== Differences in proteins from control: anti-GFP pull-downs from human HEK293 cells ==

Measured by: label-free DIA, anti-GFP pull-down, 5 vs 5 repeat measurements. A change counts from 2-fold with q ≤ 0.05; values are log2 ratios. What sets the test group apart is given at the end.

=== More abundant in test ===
WNK1: +2.5, 5/5 agree, q=2e-05; FBXW11: +1.9, 5/5 agree, q=2e-05; BTRC: +1.7, 5/5 agree, q=4e-05; WNK3: +1.7, 5/5 agree, q=6e-05; UBL4A: +1.4, 5/5 agree, q=0.0002; MYO9B: +1.2, 5/5 agree, q=0.006; RIOK2: +1.2, 5/5 agree, q=5e-05; PTPN14: +1.2, 5/5 agree, q=0.0003; ACAA2: +1.2, 2/2 agree, q=0.006; BAG6: +1.1, 5/5 agree, q=0.0003; AHCYL1: +1.0, 5/5 agree, q=0.0001.

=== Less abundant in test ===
APOBEC3F: -1.7, 5/5 agree, q=0.0003; EPB41L5: -1.6, 5/5 agree, q=6e-05; PSME3IP1: -1.4, 2/2 agree, q=0.02; ZMPSTE24: -1.3, 5/5 agree, q=0.03; KCTD3: -1.3, 5/5 agree, q=0.0003; RASSF7: -1.1, 5/5 agree, q=0.002; PSME3: -1.0, 5/5 agree, q=0.001; FKBP10: -1.0, 3/3 agree, q=0.03.

The two groups: 0.5 M sorbitol (30 min) vs untreated, in GFP-NRBP1 pull-downs. Endogenous NRBP1, a WNK-related pseudokinase, was tagged with GFP and pulled down from HEK293 cells. The cells were either left untreated or exposed to 0.5 M sorbitol for 30 min. Sorbitol causes hypertonic stress, which activates WNK kinases and their downstream kinases SPAK and OXSR1. Comparing the two conditions shows which partners bind NRBP1 more or less under osmotic stress.

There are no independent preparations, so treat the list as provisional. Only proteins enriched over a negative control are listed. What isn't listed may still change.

The kinase WNK1 gains most in association with NRBP1 after sorbitol, and WNK3 also rises, consistent with stress-induced recruitment of the WNK pathway. The two beta-TrCP ubiquitin ligase substrate adaptors FBXW11 and BTRC also rise. Few proteins pass the test, so much of the NRBP1 complex appears stable. The five replicates per group are technical repeats of pull-downs from one cell line, not independent biological samples.